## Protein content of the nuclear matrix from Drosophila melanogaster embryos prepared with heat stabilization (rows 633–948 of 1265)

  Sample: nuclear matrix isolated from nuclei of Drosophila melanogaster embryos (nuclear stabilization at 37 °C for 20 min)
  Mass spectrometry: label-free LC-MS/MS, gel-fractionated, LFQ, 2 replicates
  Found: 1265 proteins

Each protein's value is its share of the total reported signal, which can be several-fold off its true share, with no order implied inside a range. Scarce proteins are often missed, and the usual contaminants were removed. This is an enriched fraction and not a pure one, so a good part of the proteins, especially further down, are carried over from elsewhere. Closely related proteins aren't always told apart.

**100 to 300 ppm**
Actn (Alpha-actinin, sarcomeric); ADD1 (ADD domain-containing protein 1, isoform B); ais (Probable ATP-dependent RNA helicase DDX52); arm (Armadillo segment polarity protein); Ars2 (Serrate RNA effector molecule homolog); BcDNA.LD23634 (BcDNA.LD23634); c12.1 (Protein CWC15 homolog); CCT1 (T-complex protein 1 subunit alpha); CCT7 (T-complex protein 1 subunit eta); cg (Combgap, isoform F); CG15187 (Uncharacterized protein, isoform C); CG17493 (Uncharacterized protein, isoform B); CG2926 (CG2926, isoform A); CG40045 (E2 ubiquitin-conjugating enzyme); CG4617 (CG4617, isoform A); CG5180 (CG5180, isoform B).
CG5477 (GH01011p); CG7137 (Ribosomal RNA-processing protein 8); CG7946 (CG7946, isoform A); Cndp2 (Carnosine dipeptidase 2, isoform A); Cul4 (Cullin 4, isoform A); Cypl (Peptidyl-prolyl cis-trans isomerase); Dmel\CG10333 (Probable ATP-dependent RNA helicase DDX23); Dmel\CG12325 (LD10780p); Dmel\CG33523 (LP10490p); Dmel\CG8064 (GH01043p); Dmel\CG8545 (LD11307p); Dmel\CG8569 (LD16826p); Dmel\CG9945 (DDB1- and CUL4-associated factor 11 homolog); eEF1beta (Probable elongation factor 1-beta); EfTuM (Elongation factor Tu); eIF3a (Eukaryotic translation initiation factor 3 subunit A).
eIF3l (Eukaryotic translation initiation factor 3 subunit L); gpp (Histone-lysine N-methyltransferase, H3 lysine-79 specific); ix (Mediator of RNA polymerase II transcription subunit 29); MED21 (Mediator of RNA polymerase II transcription subunit 21); MED25 (Mediator of RNA polymerase II transcription subunit 25); mnb (Serine/threonine-protein kinase minibrain); MrgBP (MRG/MORF4L binding protein); Mybbp1A (Myb-binding protein 1A); ncm (Pre-mRNA-splicing factor CWC22 homolog); Nnp-1 (Ribosomal RNA processing protein 1 homolog); Non2 (LD45195p); nyo (FI18240p1); Osi15 (Osiris 15); Osi18 (Osiris 18); pds5 (Pds5, isoform A); Pih1D1 (Pih1D1, isoform D).
pit (Probable ATP-dependent RNA helicase pitchoune); Rbf (Retinoblastoma family protein); Rbp1-like (RE47308p); REG (LD45860p); RhoGEF4 (Rho guanine nucleotide exchange factor 4, isoform B); Rrp40 (Exosome complex component RRP40); Saf-B (Scaffold attachment factor B, isoform B); shrb (Charged multivesicular body protein 4); SmD2 (Probable small nuclear ribonucleoprotein Sm D2); sxc (O-glycosyltransferase); Tailor (Terminal uridylyltransferase Tailor); Tango4 (Pleiotropic regulator 1); thoc6 (THO complex subunit 6); vkg (Viking, isoform A); wal (Walrus, isoform A).

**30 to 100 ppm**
Aatf (Protein Aatf); ab (Protein abrupt); Abd-B (Homeobox protein abdominal-B); Adf1 (Transcription factor Adf-1); Aldh (Aldehyde dehydrogenase); alphaCOP (Coatomer subunit alpha); alt (Aluminum tubes, isoform G); apolpp (Apolipophorins); Ar1 (Aldo-keto reductase 1B); Ar3 (BcDNA.GH10614); BcDNA.GH04978 (CG7028, isoform D); BcDNA:GH02340 (FI03949p); BcDNA:GH03217 (GH03217p); BcDNA:RE26528 (RE26528p); betaCOP (Coatomer subunit beta); betaTub60D (Tubulin beta-3 chain); bocks (LEM domain-containing protein Bocksbeutel); bsd (non-specific serine/threonine protein kinase); Bug22 (Cilia- and flagella-associated protein 20); bur (Burgundy, isoform B); Caf1-180 (Chromatin assembly factor 1, p180 subunit); Cand1 (Cullin-associated NEDD8-dissociated protein 1); cass (Apoptosis inhibitor 5 homolog); CC9 (LD19131p); Cct5 (T-complex chaperonin 5, isoform B); CCT6 (Chaperonin containing TCP1 subunit 6).
CCT8 (T-complex protein 1 subunit theta); Cdc16 (Cell division cycle 16 ortholog); Cdc23 (Cell division cycle 23 ortholog, isoform A); Cdc27 (Cell division cycle 27 ortholog, isoform A); Cenp-C (Centromeric protein-C, isoform B); Cfp1 (CXXC-type zinc finger protein 1); CG10057 (LD36051p); CG10395 (Uncharacterized protein, isoform D); CG11005 (LD44221p); CG11180 (Uncharacterized protein, isoform A); CG12547 (Uncharacterized protein, isoform C); CG12909 (CG12909 protein); cg1316 (RE70333p); CG13185 (Midasin); CG14005 (Uncharacterized protein, isoform B); CG14230 (Probable RNA-binding protein CG14230); CG17514 (Lethal (3) 80Fj, isoform A); CG17549 (Uncharacterized protein, isoform B); CG1785 (Ribosome biogenesis protein NOP53); CG2875-RB (CG2875, isoform A); CG30474 (FI04612p); cg3225 (RNA helicase); CG32813 (Regulatory protein zeste); CG34179 (Uncharacterized protein, isoform A); CG34376 (Uncharacterized protein, isoform B); CG3817 (RRP15-like protein).
CG3838 (CG3838, isoform A); CG4004-RA (CG4004, isoform A); CG4364 (Pescadillo homolog); CG45076 (Uncharacterized protein CG45076); Cg4707 (LD29879p); CG4751 (MPN domain-containing protein CG4751); CG5482 (Peptidylprolyl isomerase); CG5641 (Interleukin enhancer-binding factor 2 homolog); CG5823 (CG5823, isoform A); CG5877 (CG5877, isoform A); CG6118 (CG6118, isoform D); CG6316 (LD47413p); CG6686 (CG6686, isoform B); CG6767 (CG6767, isoform A); CG6791 (CG6791, isoform B); CG6841 (CG6841, isoform A); CG7834 (CG7834, isoform A); CG7879-RB (CG7879, isoform A); CG8108 (CG8108, isoform A); CG8490-RB (CG8490, isoform A); CG8611 (Probable ATP-dependent RNA helicase CG8611); CG9471-RA (CG9471, isoform A); CG9641 (CG9641, isoform B); Chd1 (Chromodomain-helicase-DNA-binding protein 1); chif (Protein chiffon); ci (Transcriptional activator cubitus interruptus).
CkIIalpha (Casein kinase II subunit alpha); Clamp (Transcription factor Clamp); cliff (Madf and zinc finger protein 1); coil (Coilin); Col4a1 (Collagen alpha-1(IV) chain); Cpsf100 (Probable cleavage and polyadenylation specificity factor subunit 2); Cpsf160 (Cleavage and polyadenylation specificity factor subunit 1); CSN4 (COP9 signalosome complex subunit 4); CtsL1 (Cathepsin L1); Cul1 (Cullin homolog 1); Cul3 (Cullin 3, isoform C); dbr (BcDNA.LD26519); dgt1 (Dim gamma-tubulin 1, isoform B); Dip1 (Dorsal interacting protein 1, isoform A); Dmel\CG1142 (RE53401p); Dmel\CG11696 (LD18373p); Dmel\CG11905 (RE73943p); Dmel\CG12171 (RE01652p); Dmel\CG12519 (GEO09638p1); Dmel\CG14352 (Regulatory protein zeste); Dmel\CG14641 (Pre-mRNA-splicing factor RBM22); Dmel\CG1671 (LD47550p); Dmel\CG16812 (LD36945p); Dmel\CG16903 (LD24704p); Dmel\CG17359 (RE58063p); Dmel\CG3226 (Calcyclin-binding protein).
Dmel\CG4282 (LD21421p); Dmel\CG6028 (GH23390p); Dmel\CG8944 (LD18191p); Dmel\CG9114 (LD21606p); Dp1 (Dodeca-satellite-binding protein 1, isoform A); Dpy-30L1 (Protein dpy-30 homolog); dUTPase (Deoxyuridine triphosphatase, isoform B); E(Pc) (Enhancer of polycomb-like protein); EB-SUN (FI16628p1); eEF5 (Eukaryotic translation initiation factor 5A); EG:115C2.8 (EG:115C2.8 protein); eIF3f1 (Eukaryotic translation initiation factor 3 subunit F-1); eIF3h (Eukaryotic translation initiation factor 3 subunit H); eIF3k (Eukaryotic translation initiation factor 3 subunit K); eIF4G (Eukaryotic translation initiation factor 4G, isoform B); eIF5 (Eukaryotic translation initiation factor 5); emb (Exportin-1); EndoU (Uridylate-specific endoribonuclease EndoU); Ets97D (DNA-binding protein Ets97D); fabp (Fatty acid bindin protein, isoform B); fand (Pre-mRNA-splicing factor syf1 homolog); feo (Fascetto); fit (Female-specific independent of transformer); flw (Serine/threonine-protein phosphatase beta isoform); Fmr1 (Fragile X messenger ribonucleoprotein 1 homolog); gammaTub37C (Tubulin gamma-2 chain).
Gar1 (H/ACA ribonucleoprotein complex subunit 1); gcl (Protein germ cell-less); Got2 (Aspartate aminotransferase); grau (Transcription factor grauzone); Grip84 (Gamma-tubulin complex component 2 homolog); Grx3 (LD40224p); GstD1 (Glutathione S-transferase D1); hay (General transcription and DNA repair factor IIH helicase/translocase subunit XPB); hng2 (Hinge2); how (Protein held out wings); Hrb98DE (Heterogeneous nuclear ribonucleoprotein A1); htk (Hat-trick, isoform D); ida (Imaginal discs arrested); Imp (IGF-II mRNA-binding protein); Incenp (Inner centromere protein, isoform C); Ing3 (Inhibitor of growth protein); IntS10 (Integrator complex subunit 10); IntS15 (Integrator complex subunit 15); IntS8 (Integrator complex subunit 8); Jarid2 (Jumonji, AT rich interactive domain protein 2); Karybeta3 (FI07923p); Kdm2 (JmjC domain-containing histone demethylation protein 1); Klp10A (Kinesin-like protein Klp10A); Klp3A (EG:BACR25B3.9 protein); kto (Mediator of RNA polymerase II transcription subunit 12); l(3)07882 (Nucleolar protein 14 homolog).
lig (Protein lingerer); lig3 (DNA ligase); lincRNA.1023 (FI02109p); Mad1 (FI09619p); mahe (RNA helicase); mars (Guanylate kinase-associated protein mars); Mcm3 (DNA replication licensing factor Mcm3); Mcm5 (DNA replication licensing factor Mcm5); Mcm6 (DNA replication licensing factor Mcm6); MED31 (Mediator of RNA polymerase II transcription subunit 31); MESR4 (Misexpression suppressor of ras 4, isoform D); Mlc-c (Myosin-2 essential light chain); mRpL2 (Mitochondrial ribosomal protein L2); MSBP (LD12946p); msk (D-Importin 7/RanBP7); msl-1 (Protein male-specific lethal-1); Mtpbeta (acetyl-CoA C-acyltransferase); Mtr4 (RNA helicase); Nasp (Nuclear autoantigenic sperm protein homolog); NC2beta (Protein Dr1); nej (Nejire, isoform E); Nemp (Nuclear envelope integral membrane protein); Noc3 (Nucleolar complex protein 3); noi (Splicing factor 3A subunit 3); not (Ubiquitin carboxyl-terminal hydrolase nonstop); Nsun5 (28S rRNA (cytosine-C(5))-methyltransferase).
p120ctn (Adherens junction protein p120); Paf-AHalpha (Platelet-activating factor acetylhydrolase IB subunit beta homolog); pea (ATP-dependent RNA helicase DHX8); Phb2 (Prohibitin); pho (Polycomb protein PHO); Polr1D (DNA-directed RNA polymerases I and III subunit RPAC2); Polr1E (LD14127p); Pp1-Y2 (Serine/threonine-protein phosphatase); ppan (Protein Peter pan); pre-mod(mdg4)-W (Pre-mod(Mdg4)-W, isoform A); Prp40 (LD24714p); psq (Pipsqueak, isoform N); qkr58E-1 (Quaking related 58E-1, isoform C); r (Multifunctional protein r); Ras85D (Ras-like protein 1); Rbbp5 (Retinoblastoma-binding protein 5 homolog); Rbf2 (RE32990p); Rbp2 (RNA-binding protein 2, isoform E); rhea (Rhea, isoform H); RpI12 (DNA-directed RNA polymerase subunit); RpLP2 (Large ribosomal subunit protein P2); Rpn1 (26S proteasome regulatory complex subunit p97); Rpn11 (26S proteasome non-ATPase regulatory subunit 14); Rpn7 (26S proteasome non-ATPase regulatory subunit 6); Rpn9 (26S proteasome regulatory complex subunit p39A); RpS15 (Ribosomal protein S15, isoform B).
Rpt1 (26S proteasome regulatory complex subunit p48B); Rpt3 (26S proteasome regulatory complex subunit p48A); Rpt6 (26S proteasome regulatory subunit 8); Rs1 (RNA helicase); S-Lap2 (Cytosol aminopeptidase); Sap130 (Sin3A-associated protein 130, isoform F); scny (Ubiquitin carboxyl-terminal hydrolase 36); Sec22 (EG:34F3.8 protein); SF2 (LD40489p); Sf3b1 (CG2807, isoform A); Sf3b6 (Splicing factor 3B subunit 6); shot (Short stop, isoform H); shtd (Shattered); skap (Succinate-CoA ligase subunit beta); skd (Mediator of RNA polymerase II transcription subunit 13); sls (Sallimus, isoform D); SmE (Probable small nuclear ribonucleoprotein E); smid (MIP20544p); Spt20 (SAGA complex subunit Spt20); Spt7 (SAGA complex subunit Spt7); Ssl1 (General transcription factor IIH subunit); Ssrp (FACT complex subunit Ssrp1); su(f) (Protein suppressor of forked); Su(var)3-9 (Histone-lysine N-methyltransferase Su(var)3-9); Su(z)12 (Polycomb protein Su(z)12); Tapdelta (Translocon-associated protein subunit delta).
Tbp (TATA-box-binding protein); TH1 (Negative elongation factor D); tlk (Tousled-like kinase, isoform I); trol (Terribly reduced optic lobes, isoform AM); twin (poly(A)-specific ribonuclease); tws (Protein phosphatase PP2A 55 kDa regulatory subunit); tzn (CG4365, isoform B); U4-U6-60K (SD09427p); Uba2 (SUMO-activating enzyme subunit); Ubc4 (Ubiquitin-conjugating enzyme E2-22 kDa); UbcE2H (Ubiquitin-conjugating enzyme E2 H); Ubqn (Ubiquilin-like protein); Usp14 (Ubiquitin carboxyl-terminal hydrolase); Utx (Utx histone demethylase, isoform D); vig2 (SD06613p); wde (BcDNA.LD26050); Wee1 (Wee1-like protein kinase); wek (Zinc finger protein weckle); YL-1 (Vacuolar protein sorting-associated protein 72 homolog).